## Volume-regulated anion channel subunit LRRC8A (Lrrc8a), Mus musculus

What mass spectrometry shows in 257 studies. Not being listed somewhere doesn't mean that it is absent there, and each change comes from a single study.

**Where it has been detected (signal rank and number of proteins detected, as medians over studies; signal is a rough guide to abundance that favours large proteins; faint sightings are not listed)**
primary neurons  no. 770 of 9200 (1 study)
blood myeloid cells  no. 840 of 6000 (1 study)
liver endothelial cells  no. 840 of 4100 (1 study)
thalamus  no. 1500 of 8800 (1 study)
liver sinusoidal endothelial cells  no. 1300 of 6500 (1 study)
mixed forebrain culture  no. 1000 of 3300 (1 study)
glomeruli  no. 1900 of 9700 (1 study)
podocytes  no. 1800 of 7400 (1 study)
lung fibroblasts  no. 1900 of 7100 (1 study)
kidney glomerulus  no. 2100 of 8800 (1 study)
cardiomyocytes  no. 1700 of 5500 (1 study)
colon epithelium (Mus musculus with Citrobacter rodentium)  no. 1800 of 6300 (1 study)
tendon  no. 1100 of 2300 (1 study)
astrocytes  no. 2000 of 6800 (2 studies)
glomerular endothelial cells  no. 1600 of 4000 (1 study)
cortical GFP-negative cells  no. 1700 of 4700 (1 study)
dentate gyrus  no. 1800 of 4700 (1 study)
mesangial cells  no. 1600 of 3500 (1 study)
circle of Willis  no. 1700 of 4000 (1 study)
frontal cortex  no. 2000 of 5400 (2 studies, 1700 to 2300)
forebrain  no. 2400 of 7600 (1 study)
corpus callosum  no. 2000 of 5100 (2 studies, 1700 to 2300)
hypothalamus  no. 2300 of 6300 (5 studies, 1800 to 2600)
brain  no. 2300 of 5800 (32 studies, middle half 1900 to 2900)
cerebral cortex  no. 2400 of 6300 (9 studies, middle half 2200 to 2800)
ventral tegmental area  no. 1800 of 3200 (1 study)
prefrontal cortex  no. 2500 of 6200 (3 studies, 1600 to 3000)
cerebellum  no. 2600 of 6600 (5 studies, 1500 to 3300)
subcutaneous adipose tissue  no. 2900 of 8700 (1 study)
pericytes  no. 2200 of 5000 (1 study)
MH22a cells  no. 2500 of 6300 (1 study)
hippocampal neurons  no. 2800 of 7300 (2 studies, 2700 to 2900)
striatum  no. 2500 of 6100 (6 studies, 1300 to 3000)
heart left ventricle  no. 2300 of 5000 (1 study)
hippocampus  no. 2400 of 5100 (26 studies, middle half 2000 to 2700)
fibroblasts  no. 2900 of 7900 (1 study)
brain endothelial cells  no. 2400 of 4900 (4 studies, 1300 to 2700)
cortical astrocytes  no. 2800 of 6500 (1 study)
lung  no. 2800 of 6500 (12 studies, middle half 2500 to 3800)
visceral adipose tissue  no. 3200 of 8700 (1 study)
colon epithelial cells  no. 3000 of 7300 (2 studies, 2700 to 3200)
CGR8 cells  no. 2700 of 6000 (1 study)
nucleus pulposus  no. 2300 of 4300 (1 study)
glomerulus  no. 2600 of 5100 (4 studies, 1500 to 3500)
neural retina  no. 2900 of 6200 (2 studies, 2700 to 3000)
muscle  no. 2200 of 3500 (1 study)
embryo head  no. 3100 of 7400 (1 study)
nucleus accumbens  no. 2700 of 5400 (1 study)
granulosa cells  no. 2100 of 3200 (1 study)
hepatocytes  no. 3200 of 7100 (2 studies, 2400 to 3900)
small intestine  no. 3100 of 6900 (1 study)
stomach  no. 3300 of 7700 (3 studies, 1900 to 5500)
hepatoma cells  no. 3600 of 8600 (1 study)
brown adipose tissue  no. 3100 of 6300 (2 studies, 3000 to 3200)
retina  no. 3300 of 6700 (4 studies, 2300 to 5200)
cultured hippocampal neurons  no. 2700 of 4400 (1 study)
bone marrow  no. 3300 of 6200 (1 study)
kidney  no. 3400 of 6600 (13 studies, middle half 3100 to 4500)
naive CD4+ T cells  no. 2800 of 4500 (1 study)
T-cell blasts  no. 2700 of 4100 (1 study)
liver-recruited macrophages  no. 2800 of 4600 (1 study)
cortical cultures  no. 2700 of 4200 (1 study)
cortical cultures (Mus musculus with Human alphaherpesvirus 1)  no. 2700 of 4100 (1 study)
embryonic fibroblasts  no. 3500 of 6900 (12 studies, middle half 2900 to 3700)
gonadal adipose tissue  no. 3400 of 6400 (1 study)
dorsal root ganglion  no. 3800 of 7900 (3 studies, 2700 to 4400)
gonadal white adipocytes  no. 3700 of 7600 (1 study)
sciatic nerve  no. 3600 of 6700 (2 studies, 3300 to 3800)
thoracic aorta  no. 3900 of 7900 (1 study)
subcutaneous white adipose tissue  no. 3700 of 7100 (2 studies, 3400 to 4000)
skin fibroblasts  no. 3200 of 5400 (1 study)
liver  no. 3700 of 7000 (15 studies, middle half 3000 to 4700)
large intestine  no. 3800 of 7300 (1 study)
cortex  no. 3300 of 5400 (2 studies, 2600 to 4000)
C2C12 cells  no. 3800 of 7200 (1 study)
cortical neurons  no. 3800 of 6900 (3 studies, 3300 to 4100)
activated CD4+ T cells  no. 3100 of 4400 (1 study)
heart  no. 3600 of 5900 (4 studies, 3100 to 4100)
CD8+ T cells  no. 4100 of 7700 (5 studies, 3100 to 5100)
diaphragm  no. 3700 of 6100 (1 study)
kidney tubules  no. 3700 of 6100 (2 studies, 3300 to 4100)
γδT17 cells  no. 3800 of 6100 (1 study)
ML-1 cells  no. 4100 of 7000 (1 study)
B16-F10 cells  no. 4200 of 7400 (1 study)
adipose tissue  no. 3900 of 6500 (1 study)
mIMCD3 cells  no. 3600 of 5400 (1 study)
mini-oocytes  no. 3800 of 6000 (1 study)
embryonic cerebral cortex  no. 3900 of 6200 (2 studies, 3700 to 4100)
spinal cord macrophages  no. 4500 of 8400 (1 study)
NSC-34 cells  no. 4000 of 6300 (1 study)
preosteoclasts  no. 3800 of 5600 (1 study)
spleen  no. 4500 of 7900 (4 studies, 3100 to 6200)
Th2 cells  no. 4400 of 7100 (1 study)
tenocytes  no. 4100 of 6200 (1 study)
colon  no. 4900 of 8800 (3 studies, 4400 to 5300)
small cell lung cancer cells  no. 3900 of 5700 (1 study)
N9 microglia  no. 4100 of 6300 (1 study)
intestinal epithelial cells  no. 4400 of 7300 (1 study)
T cells  no. 4500 of 7400 (1 study)
bone marrow-derived macrophages  no. 4200 of 6500 (3 studies, 2700 to 4200)
ovary  no. 4700 of 7900 (1 study)
microglia  no. 4300 of 6600 (4 studies, 1800 to 6400)
IMG microglial cells  no. 4800 of 8100 (1 study)
pancreatic cancer cells  no. 4500 of 7100 (1 study)
spinal cord stem cell cultures  no. 4700 of 7700 (1 study)
Neuro-2a cells  no. 4600 of 7200 (2 studies, 4200 to 4900)
cultured microglia  no. 4600 of 7000 (1 study)
CD4+ T cells  no. 4700 of 7100 (3 studies, 4700 to 5000)
anterior presomitic mesoderm  no. 5000 of 7800 (1 study)
embryonic stem cells  no. 4900 of 7500 (2 studies, 4400 to 5400)
testis  no. 5800 of 9600 (2 studies, 5700 to 5900)
somites  no. 5200 of 7800 (1 study)
posterior presomitic mesoderm  no. 5300 of 7800 (1 study)
thymus  no. 5500 of 8000 (1 study)

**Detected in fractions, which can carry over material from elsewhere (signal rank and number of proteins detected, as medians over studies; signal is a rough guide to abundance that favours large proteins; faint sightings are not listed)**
M1 myeloid leukemia cells, cell surface  no. 200 of 990 (1 study)
brain, membranes  no. 500 of 4300 (2 studies, 460 to 540)
hippocampus, synaptosomes  no. 650 of 5600 (2 studies, 230 to 1100)
brain, synaptic vesicles  no. 480 of 3100 (1 study)
lung, extracellular vesicles  no. 450 of 2600 (1 study)
striatum synaptosomes, synaptosomes  no. 480 of 2500 (1 study)
lung, integral membranes  no. 540 of 2200 (1 study)
brain and spinal cord, myelin  no. 820 of 4400 (1 study)
cerebral cortex, synaptosomes  no. 1200 of 8100 (1 study)
forebrain, integral membranes  no. 580 of 1900 (1 study)
cerebral cortex, synaptoneurosomes  no. 1700 of 8600 (1 study)
striatum, synaptosomes  no. 2000 of 7800 (1 study)
brain microvessels, microvascular fragments  no. 2400 of 9100 (1 study)

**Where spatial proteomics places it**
plasma membrane  cortical neurons, primary neurons

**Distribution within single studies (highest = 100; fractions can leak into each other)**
glomerular endothelial cells 100, mesangial cells 92, podocytes 20
brain 100, kidney 52, liver 31
brain 100, kidney 71, liver 40
brain 100, lung 59, spleen 41, stomach 38, down to liver 23
dorsal spinal cord 100, paw skin 50, sciatic nerve 30, dorsal root ganglion 25
fractions of neural stem cells: nucleus 100, whole 43, cytosol 23
fractions of 4T1 cells: blebbisomes 100, 2800 g pellet 79, large extracellular vesicles 51, motile vesicles 40, down to small extracellular vesicles 16

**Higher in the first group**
mouse embryonic fibroblasts and early iPSC colonies during reprogramming with Yamanaka factors | CYLD-deficient vs wild-type, day 3 of reprogramming | 1.5-fold (n=3)
mouse embryonic fibroblasts and early iPSC colonies during reprogramming with Yamanaka factors | CYLD-deficient vs wild-type, day 4 of reprogramming | 1.7-fold (n=3)
mouse EPP2 pancreatic cancer cells with doxycycline-induced Cas9 | Elp3 knockout vs control, both with 50 nM rapamycin | 1.6-fold (n=5)
mouse embryonic fibroblast (MEF) cells | osmotic stress (sucrose 450 mosm/L, 24 h) vs control medium, both Bpgm knockdown | 2-fold (n=5)
neocortex lysate of CD-1 mice | E15.5 vs E14 | 2.7-fold (n=3)
synaptic membrane fraction from striatum of mice | glutamatergic neuron-specific Fbxo7 knockout vs wild type | 1.6-fold (n=3)

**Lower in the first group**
CD19+ B cells sorted from lymph nodes of adult C57BL/6 mice | LPS and IL-4 (24 h) vs naive | 1.6-fold (n=3)
B cells purified from lymph nodes of adult C57BL/6 mice | anti-CD40 (40 h) vs naive | 2.2-fold (n=3)
B cells purified from lymph nodes of adult C57BL/6 mice | anti-CD40 + IL-4 (40 h) vs naive | 1.9-fold (n=3)
B cells purified from lymph nodes of adult C57BL/6 mice | anti-IgM (40 h) vs naive | 2-fold (n=3)
B cells purified from lymph nodes of adult C57BL/6 mice | anti-IgM + anti-CD40 (40 h) vs naive | 1.8-fold (n=3); this study has 2 more such comparisons
CD8+ T cells from wild-type mice | CD3/CD28 stimulation for 48 h vs not stimulated, Foxk1 knockout | 1.6-fold (n=4)
in vitro activated cytotoxic T lymphocytes from mouse, maintained in IL-2 | Usp30 knockout vs wild type, IL-2 maintained | 1.6-fold (n=4)
allograft tumors of mouse melanoma cells grown in C57BL/6 mice | Ndufs4 knockout vs non-targeting control | 1.6-fold (n=4)

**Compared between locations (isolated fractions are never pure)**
extracellular vesicles from mouse 4T1 breast cancer cells | MoVes vs small EVs | 2.7-fold higher (n=3)
Mus musculus | GFP-positive interneurons vs GFP-negative cells, both sham | 3.5-fold lower (n=6)
Mus musculus | dorsal spinal cord vs dorsal root ganglia | 4-fold higher (n=6)
Mus musculus | kidney vs brain | 2-fold lower (n=2)
Mus musculus | kidney vs brain | 1.4-fold lower (n=2)
Mus musculus | liver vs brain | 3.2-fold lower (n=2)
Mus musculus | liver vs brain | 2.5-fold lower (n=2)
Mus musculus nuclear extract | lung vs liver, ZT7 | 3-fold higher (n=3)
Mus musculus nuclear extract | lung vs liver, ZT10 | 5.4-fold higher (n=3)
mouse neural stem cells | nucleus vs whole cell input | 2.2-fold higher (n=4)
mouse neural stem cells | nucleus vs cytosol | 4.3-fold higher (n=4)
Mus musculus | podocytes vs endothelial cells | 4.6-fold lower (n=5)
Mus musculus T-cell blasts | TIS vs parental cell lysate | 9-fold higher (n=3)
Mus musculus T-cell blasts | TIS vs parental cell lysate | 2.8-fold higher (n=3)
Mus musculus T-cell blasts | exosomes vs parental cell lysate | 5.8-fold higher (n=3)

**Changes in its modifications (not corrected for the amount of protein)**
S217 phosphorylation (Q80WG5): hippocampus of adult male C57BL/6N mice | pilocarpine-induced status epilepticus vs mock treatment, both 4 h after, diazepam given to both | 1.5-fold lower (n=4)
S217 phosphorylation (Q80WG5): hippocampus of adult male C57BL/6N mice | pilocarpine-induced status epilepticus vs mock treatment, both 24 h after, diazepam given to both | 1.5-fold higher (n=4)